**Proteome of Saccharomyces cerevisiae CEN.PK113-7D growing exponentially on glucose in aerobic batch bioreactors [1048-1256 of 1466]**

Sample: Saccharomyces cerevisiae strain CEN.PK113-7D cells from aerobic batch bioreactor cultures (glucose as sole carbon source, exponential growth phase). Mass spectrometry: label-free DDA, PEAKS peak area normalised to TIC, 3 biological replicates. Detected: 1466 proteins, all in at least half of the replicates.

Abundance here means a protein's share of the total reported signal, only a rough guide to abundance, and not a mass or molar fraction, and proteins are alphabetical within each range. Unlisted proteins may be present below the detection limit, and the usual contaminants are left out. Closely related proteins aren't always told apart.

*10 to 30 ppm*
Gene name,Protein id,Description
AIM17,P23180,Probable oxidoreductase AIM17
AIM21,P40563,Altered inheritance of mitochondria protein 21
AIM45,Q12480,"Probable electron transfer flavoprotein subunit alpha, mitochondrial"
AIP1,P46680,Actin-interacting protein 1
ALB1,P47019,Ribosome biogenesis protein ALB1
ALO1,P54783,"D-arabinono-1,4-lactone oxidase"
APL5,Q08951,AP-3 complex subunit delta
APL6,P46682,AP-3 complex subunit beta
APM3,P38153,AP-3 complex subunit mu
ARE2,P53629,Sterol O-acyltransferase 2
ARF2,P19146,ADP-ribosylation factor 2
ARO7,P32178,Chorismate mutase
ARP5,P53946,Actin-related protein 5
BEM2,P39960,GTPase-activating protein BEM2/IPL2
BMH2,P34730,Protein BMH2
BRX1,Q08235,Ribosome biogenesis protein BRX1
CAB4,P53332,Phosphopantetheine adenylyltransferase
CAF16,P43569,CCR4-associated factor 16
CCS1,P40202,Superoxide dismutase 1 copper chaperone
CDC3,P32457,Cell division control protein 3
CDC39,P25655,General negative regulator of transcription subunit 1
CHO2,P05374,Phosphatidylethanolamine N-methyltransferase
COX7,P10174,"Cytochrome c oxidase subunit 7, mitochondrial"
COY1,P34237,Protein CASP
CSL4,P53859,Exosome complex component CSL4
CYM1,P32898,"Presequence protease, mitochondrial"
DAL3,P32459,Ureidoglycolate lyase
DID4,P36108,DOA4-independent degradation protein 4
DIM1,P41819,Dimethyladenosine transferase
DOG2,P38773,2-deoxyglucose-6-phosphate phosphatase 2
EDC3,P39998,Enhancer of mRNA-decapping protein 3
EFG1,Q3E705,rRNA-processing protein EFG1
EFM5,P53200,Protein-lysine N-methyltransferase EFM5
EHD3,P28817,Small ribosomal subunit protein mS47
ERG2,P32352,C-8 sterol isomerase ERG2
ESS1,P22696,Peptidyl-prolyl cis-trans isomerase ESS1
ETT1,Q08421,Enhancer of translation termination 1
FUR1,P18562,Uracil phosphoribosyltransferase
GAS5,Q08193,"1,3-beta-glucanosyltransferase GAS5"
GFA1,P14742,Glutamine--fructose-6-phosphate aminotransferase [isomerizing]
GIP3,Q03016,GLC7-interacting protein 3
GLO2,Q05584,"Hydroxyacylglutathione hydrolase, cytoplasmic isozyme"
GOR1,P53839,Glyoxylate reductase 1
GPD1,Q00055,Glycerol-3-phosphate dehydrogenase [NAD(+)] 1
HAM1,P47119,Inosine triphosphate pyrophosphatase
HEK2,P38199,Heterogeneous nuclear rnp K-like protein 2
HEL2,Q05580,E3 ubiquitin-protein ligase HEL2
HEM13,P11353,Oxygen-dependent coproporphyrinogen-III oxidase
HIP1,P06775,Histidine permease
HSP78,P33416,"Heat shock protein 78, mitochondrial"
ICL1,P28240,Isocitrate lyase
IDP2,P41939,Isocitrate dehydrogenase [NADP] cytoplasmic
IMD4,P50094,Inosine-5'-monophosphate dehydrogenase 4
INP53,Q12271,Polyphosphatidylinositol phosphatase INP53
IST2,P38250,Increased sodium tolerance protein 2
KRE33,P53914,RNA cytidine acetyltransferase
KRI1,P42846,Protein KRI1
LAS17,Q12446,Proline-rich protein LAS17
LCB4,Q12246,Sphingoid long chain base kinase 4
LCP5,P40079,U3 small nucleolar ribonucleoprotein protein LCP5
LRO1,P40345,Phospholipid:diacylglycerol acyltransferase
LSB5,P25369,LAS seventeen-binding protein 5
LSM1,P47017,LSM1-LSM7 complex subunit LSM1
MAK5,P38112,ATP-dependent RNA helicase MAK5
MAS1,P10507,Mitochondrial-processing peptidase subunit beta
MCA1,Q08601,Metacaspase-1
MCX1,P38323,"ATP-dependent clpX-like chaperone, mitochondrial"
MGM101,P32787,Mitochondrial genome maintenance protein MGM101
MPT5,P39016,Suppressor protein MPT5
MRP1,P10662,Small ribosomal subunit protein mS43
MRP51,Q02950,Small ribosomal subunit protein bS1m
MRPL36,P36531,Large ribosomal subunit protein bL31m
MRPS35,P53292,Small ribosomal subunit protein mS45
MRPS5,P33759,Small ribosomal subunit protein uS5m
MSN2,P33748,Zinc finger protein MSN2
MUD2,P36084,Splicing factor MUD2
MXR1,P40029,Peptide methionine sulfoxide reductase
NBR9,Q08954,Endonuclease NBR9
NGR1,P32831,Negative growth regulatory protein NGR1
NHP6B,P11633,Non-histone chromosomal protein 6B
NSA1,P53136,Ribosome biogenesis protein NSA1
NUP116,Q02630,Nucleoporin NUP116/NSP116
ODC2,Q99297,Mitochondrial 2-oxodicarboxylate carrier 2
ORM1,P53224,Protein ORM1
ORM2,Q06144,Protein ORM2
PMT1,P33775,Dolichyl-phosphate-mannose--protein mannosyltransferase 1
PPN1,Q04119,Endopolyphosphatase
PRB1,P09232,Cerevisin
PRI1,P10363,DNA primase small subunit
PTC3,P34221,Protein phosphatase 2C homolog 3
PTM1,P32857,Membrane protein PTM1
PUS4,P48567,tRNA pseudouridine synthase 4
QRI1,P43123,UDP-N-acetylglucosamine pyrophosphorylase
RCN2,Q12044,Regulator of calcineurin 2
REH1,Q06709,Cytoplasmic 60S subunit biogenesis factor REH1
REX4,Q08237,RNA exonuclease 4
RFA3,P26755,Replication factor A protein 3
RFC1,P38630,Replication factor C subunit 1
RMT2,Q03305,Protein arginine N-methyltransferase 2
RNA14,P25298,mRNA 3'-end-processing protein RNA14
ROX1,P25042,Repressor ROX1
RPL24A,P04449,Large ribosomal subunit protein eL24A
RPL8A,P17076,Large ribosomal subunit protein eL8A
RPO31,P04051,DNA-directed RNA polymerase III subunit RPC1
RPS29A,P41057,Small ribosomal subunit protein uS14A
RSN1,Q03516,Uncharacterized protein RSN1
RTC3,P38804,Restriction of telomere capping protein 3
RTG3,P38165,Retrograde regulation protein 3
RTK1,Q12100,Probable serine/threonine-protein kinase RTK1
RVS167,P39743,Reduced viability upon starvation protein 167
SKY1,Q03656,Serine/threonine-protein kinase SKY1
SNX4,P47057,Sorting nexin-4
SOF1,P33750,Protein SOF1
SPT4,P32914,Transcription elongation factor SPT4
STB3,Q12427,Protein STB3
STF1,P01098,"F(1)-ATPase inhibitor STF1, mitochondrial"
STF2,P16965,ATPase-stabilizing factor 15 kDa protein
TDA3,P38758,Putative oxidoreductase TDA3
TIM8,P57744,Mitochondrial import inner membrane translocase subunit TIM8
TOP2,P06786,DNA topoisomerase 2
TPM2,P40414,Tropomyosin-2
TPS2,P31688,Trehalose-phosphatase
TPS3,P38426,Trehalose synthase complex regulatory subunit TPS3
UBP3,Q01477,Ubiquitin carboxyl-terminal hydrolase 3
UFD2,P54860,E4 ubiquitin-protein ligase UFD2
UME1,Q03010,Transcriptional regulatory protein UME1
URA1,P28272,Dihydroorotate dehydrogenase (fumarate)
URA6,P15700,Uridylate kinase
UTP25,P40498,U3 small nucleolar RNA-associated protein 25
UTP5,Q04177,U3 small nucleolar RNA-associated protein 5
UTP7,P40055,U3 small nucleolar RNA-associated protein 7
VPS21,P36017,Vacuolar protein sorting-associated protein 21
WHI3,P34761,Protein WHI3
YFR016C,P43597,Uncharacterized protein YFR016C
YKL033W-A,Q86ZR7,Probable pseudouridine-5'-phosphatase YKL033W-A
YPT1,P01123,GTP-binding protein YPT1
YVH1,Q02256,Tyrosine-protein phosphatase YVH1

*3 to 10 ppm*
Gene name,Accession,Protein
ACS1,Q01574,Acetyl-coenzyme A synthetase 1
ARI1,P53111,NADPH-dependent aldehyde reductase ARI1
BAT2,P47176,"Branched-chain-amino-acid aminotransferase, cytosolic"
BDF1,P35817,Bromodomain-containing factor 1
CAR2,P07991,Ornithine aminotransferase
CCP1,P00431,"Cytochrome c peroxidase, mitochondrial"
CCT4,P39078,T-complex protein 1 subunit delta
CDC53,Q12018,Cell division control protein 53
CKI1,P20485,Choline kinase
CSE1,P33307,Importin alpha re-exporter
CYK3,Q07533,Cytokinesis protein 3
EMW1,P42842,Essential for maintenance of the cell wall protein 1
ERG26,P53199,"Sterol-4-alpha-carboxylate 3-dehydrogenase ERG26, decarboxylating"
ERG27,Q12452,3-keto-steroid reductase ERG27
ERG5,P54781,C-22 sterol desaturase ERG5
FUN30,P31380,ATP-dependent helicase FUN30
GLO1,P50107,Glyoxalase I
GOS1,P38736,Golgi SNAP receptor complex member 1
GPD2,P41911,"Glycerol-3-phosphate dehydrogenase [NAD(+)] 2, mitochondrial"
HAS1,Q03532,ATP-dependent RNA helicase HAS1
HGH1,P48362,Protein HGH1
IMD2,P38697,Inosine-5'-monophosphate dehydrogenase 2
KIC1,P38692,Serine/threonine-protein kinase KIC1
LSM12,P38828,Protein LSM12
MDN1,Q12019,Midasin
MEU1,Q07938,S-methyl-5'-thioadenosine phosphorylase
MLC2,Q06580,Myosin light chain 2
MOT3,P54785,Transcriptional activator/repressor MOT3
MRPL11,P36521,Large ribosomal subunit protein uL10m
MRPS18,P42847,Small ribosomal subunit protein uS11m
MSC1,Q03104,Meiotic sister chromatid recombination protein 1
MSS116,P15424,"ATP-dependent RNA helicase MSS116, mitochondrial"
NIT3,P49954,Omega-amidase NIT3
NNT1,Q05874,Protein N-terminal and lysine N-methyltransferase EFM7
NOC3,Q07896,Nucleolar complex-associated protein 3
NSA2,P40078,Ribosome biogenesis protein NSA2
NUP133,P36161,Nucleoporin NUP133
OPI1,P21957,Transcriptional repressor OPI1
OST1,P41543,Dolichyl-diphosphooligosaccharide--protein glycosyltransferase subunit 1
PEF1,P53238,Peflin
PGA2,P53903,Processing of GAS1 and ALP protein 2
PHO13,P19881,4-nitrophenylphosphatase
PNO1,Q99216,Pre-rRNA-processing protein PNO1
POM152,P39685,Nucleoporin POM152
POS5,Q06892,"NADH kinase POS5, mitochondrial"
PRE4,P30657,Proteasome subunit beta type-7
PTC7,P38797,"Protein phosphatase 2C homolog 7, mitochondrial"
RBK1,P25332,Ribokinase
RCK2,P38623,Serine/threonine-protein kinase RCK2
REG1,Q00816,Resistance to glucose repression protein 1
RET2,P43621,Coatomer subunit delta
RPN10,P38886,26S proteasome regulatory subunit RPN10
RPN9,Q04062,26S proteasome regulatory subunit RPN9
RPS29B,P41058,Small ribosomal subunit protein uS14B
RRP9,Q06506,Ribosomal RNA-processing protein 9
SFH1,Q06168,Chromatin structure-remodeling complex subunit SFH1
SFP1,P32432,Transcription factor SFP1
SGF73,P53165,SAGA complex subunit SGF73
SLY1,P22213,Protein SLY1
SWA2,Q06677,Auxilin-like clathrin uncoating factor SWA2
TFA2,P36145,Transcription initiation factor IIE subunit beta
TFB3,Q03290,RNA polymerase II transcription factor B subunit 3
TPO1,Q07824,Polyamine transporter 1
TPO4,Q12256,Polyamine transporter 4
TRM1,P15565,"tRNA (guanine(26)-N(2))-dimethyltransferase, mitochondrial"
TRM44,Q02648,tRNA (uracil-O(2)-)-methyltransferase
TRP1,P00912,N-(5'-phosphoribosyl)anthranilate isomerase
URA8,P38627,CTP synthase 2
VHR2,P40041,Transcription factor VHR2
YAK1,P14680,Dual specificity protein kinase YAK1
YBR085C-A,O43137,Uncharacterized protein YBR085C-A
YMR178W,Q03219,Uncharacterized protein YMR178W